== Rattus norvegicus Ints4 – Integrator complex subunit 4 [D3ZZQ6] ==

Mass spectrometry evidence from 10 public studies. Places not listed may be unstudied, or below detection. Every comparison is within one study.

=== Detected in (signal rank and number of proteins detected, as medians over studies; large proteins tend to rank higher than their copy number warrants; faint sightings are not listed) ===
- R28 cells [#840 of 4200 (1 study)]
- INS-1E cells [#1700 of 10000 (1 study)]
- heart primordium [#1800 of 7200 (1 study)]
- medial amygdala [#1700 of 4500 (1 study)]
- primitive heart tube [#2100 of 7100 (1 study)]
- prostate [#1900 of 3900 (1 study)]
- NR8383 cells [#2400 of 6000 (1 study)]
- oligodendrocyte precursor cells [#2200 of 3400 (1 study)]
- INS-1 cells [#3200 of 4600 (1 study)]
- neurointermediate lobe of pituitary [#4200 of 7400 (2 studies, 3900 to 4500)]

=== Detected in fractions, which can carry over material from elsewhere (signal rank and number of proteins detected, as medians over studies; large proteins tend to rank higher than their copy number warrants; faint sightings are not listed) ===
- INS-1E cells, nucleus [#660 of 9300 (1 study)]
- INS-1E cells, membranes [#1000 of 9300 (1 study)]

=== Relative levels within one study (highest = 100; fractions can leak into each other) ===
- fractions of INS-1E cells: nucleus 100, membranes 34, whole 19, cytoplasm 3

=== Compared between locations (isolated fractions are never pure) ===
- cytoplasm vs total lysate, in Rattus norvegicus INS-1E cells: 9.7× lower (n=3)
- nucleus vs total lysate, in Rattus norvegicus INS-1E cells: 4.9× higher (n=3)